# Schizosaccharomyces pombe zfs1 Zinc finger protein zfs1 [P47979]

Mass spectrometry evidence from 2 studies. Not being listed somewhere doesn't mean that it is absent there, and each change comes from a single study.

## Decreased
* phosphate-free medium for 4 h vs before starvation [Schizosaccharomyces pombe whole-cell lysates]: 1.3×
* phosphate-free medium for 8 h vs before starvation [Schizosaccharomyces pombe whole-cell lysates]: 1.9×
* phosphate-free medium for 12 h vs before starvation [Schizosaccharomyces pombe whole-cell lysates]: 2.3×
* phosphate-free medium for 24 h vs before starvation [Schizosaccharomyces pombe whole-cell lysates]: 2.9×
* phosphate starvation for 12 h vs phosphate-replete medium [culture medium of Schizosaccharomyces pombe cells grown in defined synthetic medium for 12 h]: 2.1× (n=3)